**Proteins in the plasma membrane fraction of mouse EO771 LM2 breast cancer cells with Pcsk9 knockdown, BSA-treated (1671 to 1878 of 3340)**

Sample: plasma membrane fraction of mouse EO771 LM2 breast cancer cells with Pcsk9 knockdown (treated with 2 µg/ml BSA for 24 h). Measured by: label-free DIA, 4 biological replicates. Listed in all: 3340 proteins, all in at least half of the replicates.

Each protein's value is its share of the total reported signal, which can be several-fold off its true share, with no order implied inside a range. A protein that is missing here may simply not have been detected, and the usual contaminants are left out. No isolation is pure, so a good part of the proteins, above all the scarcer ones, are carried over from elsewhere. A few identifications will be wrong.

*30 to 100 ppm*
{"gene": "Acads", "accession": "Q07417", "description": "Short-chain specific acyl-CoA dehydrogenase, mitochondrial", "usual_location": "mitochondrion"}
{"gene": "Acot8", "accession": "P58137", "description": "Acyl-coenzyme A thioesterase 8", "usual_location": "peroxisome"}
{"gene": "Acsl5", "accession": "Q8JZR0", "description": "Long-chain-fatty-acid--CoA ligase 5", "usual_location": "mitochondrion and endoplasmic reticulum"}
{"gene": "Acta1", "accession": "P68134", "description": "Actin, alpha skeletal muscle", "usual_location": "cytoplasm and cytoskeleton"}
{"gene": "Acvr1", "accession": "P37172", "description": "Activin receptor type-1", "usual_location": "membrane"}
{"gene": "Adcy7", "accession": "P51829", "description": "Adenylate cyclase type 7", "usual_location": "membrane"}
{"gene": "Adcy9", "accession": "P51830", "description": "Adenylate cyclase type 9", "usual_location": "cell membrane"}
{"gene": "Ahsa2", "accession": "Q8N9S3", "description": "Activator of 90 kDa heat shock protein ATPase homolog 2", "usual_location": ""}
{"gene": "Aldh16a1", "accession": "Q571I9", "description": "Aldehyde dehydrogenase family 16 member A1", "usual_location": ""}
{"gene": "Ap3m1", "accession": "Q9JKC8", "description": "AP-3 complex subunit mu-1", "usual_location": "Golgi and cytoplasmic vesicle membrane"}
{"gene": "Arfip1", "accession": "G5E8V9", "description": "Arfaptin-1", "usual_location": "Golgi"}
{"gene": "Arhgef7", "accession": "Q9ES28", "description": "Rho guanine nucleotide exchange factor 7", "usual_location": "cell junction and focal adhesion"}
{"gene": "Arln", "accession": "Q99M08", "description": "Sarcoplasmic/endoplasmic reticulum calcium ATPase regulator ARLN", "usual_location": "endoplasmic reticulum"}
{"gene": "Arpin", "accession": "Q9D0A3", "description": "Arpin", "usual_location": "cell projection and lamellipodium"}
{"gene": "Atp6v1e1", "accession": "P50518", "description": "V-type proton ATPase subunit E 1", "usual_location": "apical cell membrane and cytoplasmic vesicle"}
{"gene": "Atp6v1h", "accession": "Q8BVE3", "description": "V-type proton ATPase subunit H", "usual_location": "cytoplasmic vesicle and clathrin-coated vesicle membrane"}
{"gene": "Atp8b2", "accession": "P98199", "description": "Phospholipid-transporting ATPase ID", "usual_location": "cell membrane and endoplasmic reticulum"}
{"gene": "Bag5", "accession": "Q8CI32", "description": "BAG family molecular chaperone regulator 5", "usual_location": ""}
{"gene": "Bcap29", "accession": "Q61334", "description": "B-cell receptor-associated protein 29", "usual_location": "endoplasmic reticulum"}
{"gene": "Bcat1", "accession": "P24288", "description": "Branched-chain-amino-acid aminotransferase, cytosolic", "usual_location": "cytoplasm"}
{"gene": "Btf3", "accession": "Q64152", "description": "Transcription factor BTF3", "usual_location": "cytoplasm and nucleus"}
{"gene": "Calhm2", "accession": "Q8VEC4", "description": "Calcium homeostasis modulator protein 2", "usual_location": "cell membrane"}
{"gene": "Ccdc50", "accession": "Q810U5", "description": "Coiled-coil domain-containing protein 50", "usual_location": "cytoplasm"}
{"gene": "Ccdc88a", "accession": "Q5SNZ0", "description": "Girdin", "usual_location": "cell membrane and cytoplasm"}
{"gene": "Cd2ap", "accession": "Q9JLQ0", "description": "CD2-associated protein", "usual_location": "cytoplasm and cytoskeleton"}
{"gene": "Cdk6", "accession": "Q64261", "description": "Cyclin-dependent kinase 6", "usual_location": "cytoplasm and nucleus"}
{"gene": "Cnot1", "accession": "Q6ZQ08", "description": "CCR4-NOT transcription complex subunit 1", "usual_location": "cytoplasm and p-body"}
{"gene": "Col6a3", "accession": "E9PWQ3", "description": "Collagen, type VI, alpha 3", "usual_location": ""}
{"gene": "Cops2", "accession": "P61202", "description": "COP9 signalosome complex subunit 2", "usual_location": "cytoplasm and nucleus"}
{"gene": "Cops7a", "accession": "Q9CZ04", "description": "COP9 signalosome complex subunit 7a", "usual_location": "cytoplasm and nucleus"}
{"gene": "Cox6c", "accession": "Q9CPQ1", "description": "Cytochrome c oxidase subunit 6C", "usual_location": "mitochondrion"}
{"gene": "Cox7c", "accession": "P17665", "description": "Cytochrome c oxidase subunit 7C, mitochondrial", "usual_location": "mitochondrion"}
{"gene": "Crip1", "accession": "P63254", "description": "Cysteine-rich protein 1", "usual_location": ""}
{"gene": "Crip2", "accession": "Q9DCT8", "description": "Cysteine-rich protein 2", "usual_location": ""}
{"gene": "Cryzl1", "accession": "Q921W4", "description": "Quinone oxidoreductase-like protein 1", "usual_location": "early endosome"}
{"gene": "Csnk1g3", "accession": "Q8C4X2", "description": "Casein kinase I isoform gamma-3", "usual_location": "cytoplasm"}
{"gene": "Ctps2", "accession": "P70303", "description": "CTP synthase 2", "usual_location": ""}
{"gene": "Cul4b", "accession": "A2A432", "description": "Cullin-4B", "usual_location": "cytoplasm and nucleus"}
{"gene": "Dctn1", "accession": "O08788", "description": "Dynactin subunit 1", "usual_location": "cytoplasm and cytoskeleton"}
{"gene": "Derl1", "accession": "Q99J56", "description": "Derlin-1", "usual_location": "endoplasmic reticulum"}
{"gene": "Dhcr7", "accession": "O88455", "description": "7-dehydrocholesterol reductase", "usual_location": "endoplasmic reticulum"}
{"gene": "Dhrs7b", "accession": "Q99J47", "description": "Dehydrogenase/reductase SDR family member 7B", "usual_location": "endoplasmic reticulum"}
{"gene": "Dhx15", "accession": "O35286", "description": "ATP-dependent RNA helicase DHX15", "usual_location": "nucleus and nucleolus"}
{"gene": "Dlst", "accession": "Q9D2G2", "description": "Dihydrolipoyllysine-residue succinyltransferase component of 2-oxoglutarate dehydrogenase complex, mitochondrial", "usual_location": "mitochondrion and nucleus"}
{"gene": "Dnaaf10", "accession": "Q8BGF3", "description": "Dynein axonemal assembly factor 10", "usual_location": "dynein axonemal particle"}
{"gene": "Dnajb6", "accession": "O54946", "description": "DnaJ homolog subfamily B member 6", "usual_location": "cytoplasm and perinuclear region"}
{"gene": "Dock7", "accession": "Q8R1A4", "description": "Dedicator of cytokinesis protein 7", "usual_location": "cell projection and axon"}
{"gene": "Dynlt1", "accession": "P51807", "description": "Dynein light chain Tctex-type 1", "usual_location": "Golgi and cytoplasm"}
{"gene": "Ece1", "accession": "Q4PZA2", "description": "Endothelin-converting enzyme 1", "usual_location": "cell membrane"}
{"gene": "Eif2b1", "accession": "Q99LC8", "description": "Translation initiation factor eIF2B subunit alpha", "usual_location": "cytoplasm and cytosol"}
{"gene": "Eif4e2", "accession": "D3Z730", "description": "Eukaryotic translation initiation factor 4E type 2", "usual_location": ""}
{"gene": "Eif4g2", "accession": "Q62448", "description": "Eukaryotic translation initiation factor 4 gamma 2", "usual_location": ""}
{"gene": "Elfn2", "accession": "Q68FM6", "description": "Protein phosphatase 1 regulatory subunit 29", "usual_location": "membrane"}
{"gene": "Elovl5", "accession": "Q8BHI7", "description": "Very long chain fatty acid elongase 5", "usual_location": "endoplasmic reticulum and cell projection"}
{"gene": "Emc8", "accession": "O70378", "description": "ER membrane protein complex subunit 8", "usual_location": "endoplasmic reticulum"}
{"gene": "Eny2", "accession": "Q9JIX0", "description": "Transcription and mRNA export factor ENY2", "usual_location": "nucleus and nucleoplasm"}
{"gene": "Esx1", "accession": "A2AG22", "description": "Extraembryonic, spermatogenesis, homeobox 1", "usual_location": ""}
{"gene": "Ethe1", "accession": "Q9DCM0", "description": "Persulfide dioxygenase ETHE1, mitochondrial", "usual_location": "cytoplasm and nucleus"}
{"gene": "Exoc4", "accession": "O35382", "description": "Exocyst complex component 4", "usual_location": "midbody and midbody ring"}
{"gene": "Fam98a", "accession": "Q3TJZ6", "description": "Protein FAM98A", "usual_location": ""}
{"gene": "Fkbp8", "accession": "O35465", "description": "Peptidyl-prolyl cis-trans isomerase FKBP8", "usual_location": "mitochondrion"}
{"gene": "Flcn", "accession": "Q8QZS3", "description": "Folliculin", "usual_location": "lysosome and cytoplasm"}
{"gene": "Frs2", "accession": "Q8C180", "description": "Fibroblast growth factor receptor substrate 2", "usual_location": "membrane"}
{"gene": "Gabarapl2", "accession": "P60521", "description": "Gamma-aminobutyric acid receptor-associated protein-like 2", "usual_location": "cytoplasmic vesicle and autophagosome"}
{"gene": "Gatd3", "accession": "Q9D172", "description": "Glutamine amidotransferase-like class 1 domain-containing protein 3, mitochondrial", "usual_location": "mitochondrion"}
{"gene": "Gcat", "accession": "O88986", "description": "2-amino-3-ketobutyrate coenzyme A ligase, mitochondrial", "usual_location": "mitochondrion and nucleus"}
{"gene": "Gls", "accession": "D3Z7P3", "description": "Glutaminase kidney isoform, mitochondrial", "usual_location": "mitochondrion and cytoplasm"}
{"gene": "Gnpat", "accession": "P98192", "description": "Dihydroxyacetone phosphate acyltransferase", "usual_location": "peroxisome"}
{"gene": "Grcc10", "accession": "O35127", "description": "Protein C10", "usual_location": "cytoplasm"}
{"gene": "Grhpr", "accession": "Q91Z53", "description": "Glyoxylate reductase/hydroxypyruvate reductase", "usual_location": ""}
{"gene": "Grwd1", "accession": "Q810D6", "description": "Glutamate-rich WD repeat-containing protein 1", "usual_location": "nucleus and nucleolus"}
{"gene": "Gsdmd", "accession": "Q9D8T2", "description": "Gasdermin-D", "usual_location": "cytoplasm and cytosol"}
{"gene": "H1-5", "accession": "P43276", "description": "Histone H1.5", "usual_location": "nucleus and chromosome"}
{"gene": "Hadha", "accession": "Q8BMS1", "description": "Trifunctional enzyme subunit alpha, mitochondrial", "usual_location": "mitochondrion"}
{"gene": "Hdgf", "accession": "P51859", "description": "Hepatoma-derived growth factor", "usual_location": "nucleus and cytoplasm"}
{"gene": "Hnrnph2", "accession": "P70333", "description": "Heterogeneous nuclear ribonucleoprotein H2", "usual_location": "nucleus and nucleoplasm"}
{"gene": "Hnrnpll", "accession": "Q921F4", "description": "Heterogeneous nuclear ribonucleoprotein L-like", "usual_location": ""}
{"gene": "Hook3", "accession": "Q8BUK6", "description": "Protein Hook homolog 3", "usual_location": "cytoplasm and cytoskeleton"}
{"gene": "Hsd17b10", "accession": "Q99N15", "description": "17beta-hydroxysteroid dehydrogenase type 10/short chain L-3-hydroxyacyl-CoA dehydrogenase", "usual_location": ""}
{"gene": "Hspg2", "accession": "E9PZ16", "description": "Basement membrane-specific heparan sulfate proteoglycan core protein", "usual_location": ""}
{"gene": "Idh1", "accession": "O88844", "description": "Isocitrate dehydrogenase [NADP] cytoplasmic", "usual_location": "cytoplasm and cytosol"}
{"gene": "Idh3b", "accession": "Q91VA7", "description": "Isocitrate dehydrogenase", "usual_location": ""}
{"gene": "Ifngr1", "accession": "P15261", "description": "Interferon gamma receptor 1", "usual_location": "cell membrane"}
{"gene": "Igsf3", "accession": "Q6ZQA6", "description": "Immunoglobulin superfamily member 3", "usual_location": "membrane"}
{"gene": "Impa2", "accession": "Q91UZ5", "description": "Inositol monophosphatase 2", "usual_location": "cytoplasm"}
{"gene": "Inf2", "accession": "E9QLA5", "description": "Inverted formin-2", "usual_location": ""}
{"gene": "Itch", "accession": "Q8C863", "description": "E3 ubiquitin-protein ligase Itchy", "usual_location": "cell membrane and cytoplasm"}
{"gene": "Jpt1", "accession": "P97825", "description": "Jupiter microtubule associated homolog 1", "usual_location": "nucleus and cytoplasm"}
{"gene": "Kcnn4", "accession": "O89109", "description": "Intermediate conductance calcium-activated potassium channel protein 4", "usual_location": "cell membrane and cell projection"}
{"gene": "Kif1b", "accession": "Q60575", "description": "Kinesin-like protein KIF1B", "usual_location": "cytoplasm and cytoskeleton"}
{"gene": "Kif2c", "accession": "Q922S8", "description": "Kinesin-like protein KIF2C", "usual_location": "cytoplasm and cytoskeleton"}
{"gene": "Klrg2", "accession": "Q3UM83", "description": "Killer cell lectin-like receptor subfamily G member 2", "usual_location": "membrane"}
{"gene": "Lmnb1", "accession": "P14733", "description": "Lamin-B1", "usual_location": "nucleus"}
{"gene": "Lrig1", "accession": "P70193", "description": "Leucine-rich repeats and immunoglobulin-like domains protein 1", "usual_location": "cell membrane"}
{"gene": "Lrrfip1", "accession": "Q3UZ39", "description": "Leucine-rich repeat flightless-interacting protein 1", "usual_location": "nucleus and cytoplasm"}
{"gene": "Lyar", "accession": "Q08288", "description": "Cell growth-regulating nucleolar protein", "usual_location": "nucleus and nucleolus"}
{"gene": "Lypla1", "accession": "P97823", "description": "Acyl-protein thioesterase 1", "usual_location": "cytoplasm and cell membrane"}
{"gene": "Lypla2", "accession": "Q9WTL7", "description": "Acyl-protein thioesterase 2", "usual_location": "cytoplasm"}
{"gene": "Map3k20", "accession": "Q9ESL4", "description": "Mitogen-activated protein kinase kinase kinase 20", "usual_location": "cytoplasm and nucleus"}
{"gene": "Mark3", "accession": "Q03141", "description": "MAP/microtubule affinity-regulating kinase 3", "usual_location": "cell membrane and cell projection"}
{"gene": "Mettl16", "accession": "Q9CQG2", "description": "RNA N(6)-adenosine-methyltransferase METTL16", "usual_location": "nucleus and cytoplasm"}
{"gene": "Mia2", "accession": "Q91ZV0", "description": "Melanoma inhibitory activity protein 2", "usual_location": "endoplasmic reticulum"}
{"gene": "Mogs", "accession": "Q80UM7", "description": "Mannosyl-oligosaccharide glucosidase", "usual_location": "endoplasmic reticulum"}
{"gene": "Mprip", "accession": "P97434", "description": "Myosin phosphatase Rho-interacting protein", "usual_location": "cytoplasm and cytoskeleton"}
{"gene": "Msto1", "accession": "Q2YDW2", "description": "Protein misato homolog 1", "usual_location": "mitochondrion and cytoplasm"}
{"gene": "Mt1", "accession": "P02802", "description": "Metallothionein-1", "usual_location": ""}
{"gene": "Mtcl2", "accession": "E1U8D0", "description": "Microtubule cross-linking factor 2", "usual_location": "secreted and cytoplasm"}
{"gene": "Mxra8", "accession": "Q9DBV4", "description": "Matrix remodeling-associated protein 8", "usual_location": "cell membrane and cell junction"}
{"gene": "Mycbp", "accession": "Q9EQS3", "description": "c-Myc-binding protein", "usual_location": "cytoplasm and nucleus"}
{"gene": "Myo6", "accession": "Q64331", "description": "Unconventional myosin-VI", "usual_location": "Golgi and nucleus"}
{"gene": "Myo7a", "accession": "P97479", "description": "Unconventional myosin-VIIa", "usual_location": "cytoplasm and cell cortex"}
{"gene": "Myo9b", "accession": "E9PWZ6", "description": "Unconventional myosin-IXb", "usual_location": ""}
{"gene": "Naa50", "accession": "Q6PGB6", "description": "N-alpha-acetyltransferase 50", "usual_location": "cytoplasm and nucleus"}
{"gene": "Nbr1", "accession": "P97432", "description": "Next to BRCA1 gene 1 protein", "usual_location": "cytoplasm and cytoplasmic vesicle"}
{"gene": "Ncbp1", "accession": "Q3UYV9", "description": "Nuclear cap-binding protein subunit 1", "usual_location": "nucleus and cytoplasm"}
{"gene": "Nckap1l", "accession": "Q8K1X4", "description": "Nck-associated protein 1-like", "usual_location": "membrane and cytoplasm"}
{"gene": "Nhsl3", "accession": "A2A7S8", "description": "NHS-like protein 3", "usual_location": ""}
{"gene": "Ninj1", "accession": "O70131", "description": "Ninjurin-1", "usual_location": "cell membrane and synaptic cell membrane"}
{"gene": "Npepps", "accession": "Q11011", "description": "Puromycin-sensitive aminopeptidase", "usual_location": "cytoplasm and cytosol"}
{"gene": "Nucb1", "accession": "Q02819", "description": "Nucleobindin-1", "usual_location": "Golgi and cytoplasm"}
{"gene": "Numb", "accession": "Q9QZS3", "description": "Protein numb homolog", "usual_location": "cell membrane and endosome membrane"}
{"gene": "Nup107", "accession": "Q8BH74", "description": "Nuclear pore complex protein Nup107", "usual_location": "nucleus and nuclear pore complex"}
{"gene": "Nup133", "accession": "Q8R0G9", "description": "Nuclear pore complex protein Nup133", "usual_location": "nucleus and nuclear pore complex"}
{"gene": "Nup155", "accession": "Q99P88", "description": "Nuclear pore complex protein Nup155", "usual_location": "nucleus and nuclear pore complex"}
{"gene": "Nutf2", "accession": "P61971", "description": "Nuclear transport factor 2", "usual_location": "cytoplasm and cytosol"}
{"gene": "Osgep", "accession": "A0A0R4J1Y3", "description": "Probable tRNA N6-adenosine threonylcarbamoyltransferase", "usual_location": ""}
{"gene": "Oxct1", "accession": "Q9D0K2", "description": "Succinyl-CoA:3-ketoacid coenzyme A transferase 1, mitochondrial", "usual_location": "mitochondrion"}
{"gene": "P2rx4", "accession": "D3YYR5", "description": "ATP receptor", "usual_location": ""}
{"gene": "Pak2", "accession": "Q8CIN4", "description": "Serine/threonine-protein kinase PAK 2", "usual_location": "cytoplasm and nucleus"}
{"gene": "Pawr", "accession": "Q925B0", "description": "PRKC apoptosis WT1 regulator protein", "usual_location": "cytoplasm and nucleus"}
{"gene": "Pfas", "accession": "Q5SUR0", "description": "Phosphoribosylformylglycinamidine synthase", "usual_location": "cytoplasm"}
{"gene": "Pgrmc2", "accession": "Q80UU9", "description": "Membrane-associated progesterone receptor component 2", "usual_location": "membrane and nucleus"}
{"gene": "Phactr4", "accession": "Q501J7", "description": "Phosphatase and actin regulator 4", "usual_location": "cytoplasm and cell projection"}
{"gene": "Pi4k2a", "accession": "Q2TBE6", "description": "Phosphatidylinositol 4-kinase type 2-alpha", "usual_location": "Golgi and membrane raft"}
{"gene": "Pih1d1", "accession": "Q9CQJ2", "description": "PIH1 domain-containing protein 1", "usual_location": "nucleus"}
{"gene": "Pitpnb", "accession": "P53811", "description": "Phosphatidylinositol transfer protein beta isoform", "usual_location": "Golgi and endoplasmic reticulum"}
{"gene": "Plekhg3", "accession": "Q4VAC9", "description": "Pleckstrin homology domain-containing family G member 3", "usual_location": "cytoplasm and cytoskeleton"}
{"gene": "Plod3", "accession": "Q9R0E1", "description": "Multifunctional procollagen lysine hydroxylase and glycosyltransferase LH3", "usual_location": "rough endoplasmic reticulum and endoplasmic reticulum"}
{"gene": "Ppfia1", "accession": "B2RXQ2", "description": "Ppfia1 protein", "usual_location": ""}
{"gene": "Ppp2r2a", "accession": "Q6P1F6", "description": "Serine/threonine-protein phosphatase 2A 55 kDa regulatory subunit B alpha isoform", "usual_location": ""}
{"gene": "Ppp6r3", "accession": "Q922D4", "description": "Serine/threonine-protein phosphatase 6 regulatory subunit 3", "usual_location": "cytoplasm and nucleus"}
{"gene": "Prkacb", "accession": "P68181", "description": "cAMP-dependent protein kinase catalytic subunit beta", "usual_location": "cytoplasm and cell membrane"}
{"gene": "Prkar2a", "accession": "Q8K1M3", "description": "Protein kinase, cAMP dependent regulatory, type II alpha", "usual_location": ""}
{"gene": "Prmt5", "accession": "A0A0R4J049", "description": "Protein arginine N-methyltransferase 5", "usual_location": ""}
{"gene": "Psmb7", "accession": "P70195", "description": "Proteasome subunit beta type-7", "usual_location": "cytoplasm and nucleus"}
{"gene": "Psme2", "accession": "P97372", "description": "Proteasome activator complex subunit 2", "usual_location": ""}
{"gene": "Ptgr1", "accession": "Q91YR9", "description": "Prostaglandin reductase 1", "usual_location": "cytoplasm"}
{"gene": "QNG1", "accession": "G3X8U3", "description": "Queuosine 5'-phosphate N-glycosylase/hydrolase", "usual_location": ""}
{"gene": "Rab3gap1", "accession": "Q80UJ7", "description": "Rab3 GTPase-activating protein catalytic subunit", "usual_location": "cytoplasm and endoplasmic reticulum"}
{"gene": "Rab8a", "accession": "P55258", "description": "Ras-related protein Rab-8A", "usual_location": "cell membrane and Golgi"}
{"gene": "Rae1", "accession": "Q8C570", "description": "mRNA export factor", "usual_location": "cytoplasm and nucleus"}
{"gene": "Rap1gds1", "accession": "E9Q912", "description": "Rap1 GTPase-GDP dissociation stimulator 1", "usual_location": "cytoplasm and cytosol"}
{"gene": "Rfc2", "accession": "Q9WUK4", "description": "Replication factor C subunit 2", "usual_location": "nucleus"}
{"gene": "Rhbdf1", "accession": "Q6PIX5", "description": "Inactive rhomboid protein 1", "usual_location": "endoplasmic reticulum and Golgi"}
{"gene": "Rhbdf2", "accession": "Q80WQ6", "description": "Inactive rhomboid protein 2", "usual_location": "endoplasmic reticulum"}
{"gene": "Rheb", "accession": "Q921J2", "description": "GTP-binding protein Rheb", "usual_location": "endomembrane system and lysosome"}
{"gene": "Ripk3", "accession": "Q9QZL0", "description": "Receptor-interacting serine/threonine-protein kinase 3", "usual_location": "cytoplasm and cytosol"}
{"gene": "Rrm2", "accession": "P11157", "description": "Ribonucleoside-diphosphate reductase subunit M2", "usual_location": "cytoplasm and nucleus"}
{"gene": "RtcA", "accession": "Q9D7H3", "description": "RNA 3'-terminal phosphate cyclase", "usual_location": "nucleus and nucleoplasm"}
{"gene": "Samhd1", "accession": "Q60710", "description": "Deoxynucleoside triphosphate triphosphohydrolase SAMHD1", "usual_location": "nucleus and chromosome"}
{"gene": "Sbf1", "accession": "Q6ZPE2", "description": "Myotubularin-related protein 5", "usual_location": "cytoplasm and perinuclear region"}
{"gene": "Scyl2", "accession": "G5E8J9", "description": "SCY1-like protein 2", "usual_location": ""}
{"gene": "Sec14l1", "accession": "A8Y5H7", "description": "SEC14-like protein 1", "usual_location": "cytoplasm and Golgi"}
{"gene": "Seh1l", "accession": "Q8R2U0", "description": "Nucleoporin SEH1", "usual_location": "chromosome and centromere"}
{"gene": "Sf1", "accession": "Q64213", "description": "Splicing factor 1", "usual_location": "nucleus"}
{"gene": "Shmt1", "accession": "P50431", "description": "Serine hydroxymethyltransferase, cytosolic", "usual_location": "cytoplasm"}
{"gene": "Slc12a9", "accession": "Q99MR3", "description": "Solute carrier family 12 member 9", "usual_location": "cell membrane and lysosome"}
{"gene": "Slc19a2", "accession": "Q9EQN9", "description": "Thiamine transporter 1", "usual_location": "cell membrane"}
{"gene": "Slc25a12", "accession": "Q8BH59", "description": "Electrogenic aspartate/glutamate antiporter SLC25A12, mitochondrial", "usual_location": "mitochondrion"}
{"gene": "Slc38a7", "accession": "Q8BWH0", "description": "Sodium-coupled neutral amino acid transporter 7", "usual_location": "lysosome and cell projection"}
{"gene": "Slc39a7", "accession": "Q31125", "description": "Zinc transporter SLC39A7", "usual_location": "endoplasmic reticulum and Golgi"}
{"gene": "Smarcc1", "accession": "P97496", "description": "SWI/SNF complex subunit SMARCC1", "usual_location": "nucleus and cytoplasm"}
{"gene": "Smu1", "accession": "Q3UKJ7", "description": "WD40 repeat-containing protein SMU1", "usual_location": "cytoplasm and nucleus"}
{"gene": "Snf8", "accession": "Q9CZ28", "description": "Vacuolar-sorting protein SNF8", "usual_location": "cytoplasm and endosome membrane"}
{"gene": "Snu13", "accession": "Q9D0T1", "description": "NHP2-like protein 1", "usual_location": "nucleus and nucleolus"}
{"gene": "Spn", "accession": "P15702", "description": "Leukosialin", "usual_location": "membrane and cell projection"}
{"gene": "Sppl2a", "accession": "Q9JJF9", "description": "Signal peptide peptidase-like 2A", "usual_location": "late endosome membrane and lysosome"}
{"gene": "Srp72", "accession": "F8VQC1", "description": "Signal recognition particle subunit SRP72", "usual_location": ""}
{"gene": "Stat6", "accession": "P52633", "description": "Signal transducer and transcription activator 6", "usual_location": "cytoplasm and nucleus"}
{"gene": "Strap", "accession": "Q9Z1Z2", "description": "Serine-threonine kinase receptor-associated protein", "usual_location": "cytoplasm and nucleus"}
{"gene": "Strn3", "accession": "Q9ERG2", "description": "Striatin-3", "usual_location": "cytoplasm and membrane"}
{"gene": "Stt3a", "accession": "P46978", "description": "Dolichyl-diphosphooligosaccharide--protein glycosyltransferase subunit STT3A", "usual_location": "endoplasmic reticulum"}
{"gene": "Stt3b", "accession": "Q3TDQ1", "description": "Dolichyl-diphosphooligosaccharide--protein glycosyltransferase subunit STT3B", "usual_location": "endoplasmic reticulum"}
{"gene": "Tanc1", "accession": "Q0VGY8", "description": "Protein TANC1", "usual_location": "postsynaptic density"}
{"gene": "Tapbp", "accession": "Q9R233", "description": "Tapasin", "usual_location": "endoplasmic reticulum"}
{"gene": "Tbk1", "accession": "Q9WUN2", "description": "Serine/threonine-protein kinase TBK1", "usual_location": "cytoplasm"}
{"gene": "Tex264", "accession": "E9Q137", "description": "Testis-expressed protein 264 homolog", "usual_location": "endoplasmic reticulum and cytoplasmic vesicle"}
{"gene": "Tfg", "accession": "Q9Z1A1", "description": "TFG protein", "usual_location": ""}
{"gene": "Thumpd1", "accession": "Q99J36", "description": "THUMP domain-containing protein 1", "usual_location": ""}
{"gene": "Tiprl", "accession": "Q8BH58", "description": "TIP41-like protein", "usual_location": "cytoplasm"}
{"gene": "Tmem120a", "accession": "Q8C1E7", "description": "Transmembrane protein 120A", "usual_location": "cell membrane and nucleus"}
{"gene": "Tmem87a", "accession": "Q8BXN9", "description": "Transmembrane protein 87A", "usual_location": "cell membrane and Golgi"}
{"gene": "Tmem9", "accession": "Q9CR23", "description": "Proton-transporting V-type ATPase complex assembly regulator TMEM9", "usual_location": "lysosome and late endosome membrane"}
{"gene": "Tmem9b", "accession": "Q9JJR8", "description": "Transmembrane protein 9B", "usual_location": "lysosome and early endosome membrane"}
{"gene": "Tns1", "accession": "E9Q0S6", "description": "Tensin-1", "usual_location": "cell surface and cell junction"}
{"gene": "Twf2", "accession": "Q9Z0P5", "description": "Twinfilin-2", "usual_location": "cytoplasm and cytoskeleton"}
{"gene": "Uaca", "accession": "Q8CGB3", "description": "Uveal autoantigen with coiled-coil domains and ankyrin repeats", "usual_location": "nucleus and cytoplasm"}
{"gene": "Uba52", "accession": "P62984", "description": "Ubiquitin-ribosomal protein eL40 fusion protein", "usual_location": "cytoplasm and nucleus"}
{"gene": "Ubxn1", "accession": "Q922Y1", "description": "UBX domain-containing protein 1", "usual_location": "cytoplasm"}
{"gene": "Uqcrc2", "accession": "Q9DB77", "description": "Cytochrome b-c1 complex subunit 2, mitochondrial", "usual_location": "mitochondrion"}
{"gene": "Usp7", "accession": "E9PXY8", "description": "Ubiquitin carboxyl-terminal hydrolase 7", "usual_location": ""}
{"gene": "Vangl1", "accession": "Q80Z96", "description": "Vang-like protein 1", "usual_location": "cell membrane"}
{"gene": "Vps25", "accession": "Q9CQ80", "description": "Vacuolar protein-sorting-associated protein 25", "usual_location": "cytoplasm and endosome membrane"}
{"gene": "Vps36", "accession": "Q91XD6", "description": "Vacuolar protein-sorting-associated protein 36", "usual_location": "cytoplasm and endosome"}
{"gene": "Wdfy1", "accession": "E9Q4P1", "description": "WD repeat and FYVE domain-containing protein 1", "usual_location": "early endosome"}
{"gene": "Wdr5", "accession": "P61965", "description": "WD repeat-containing protein 5", "usual_location": "nucleus"}
{"gene": "Wnk1", "accession": "P83741", "description": "Serine/threonine-protein kinase WNK1", "usual_location": "cytoplasm and nucleus"}
{"gene": "Xpo7", "accession": "Q9EPK7", "description": "Exportin-7", "usual_location": "cytoplasm and nucleus"}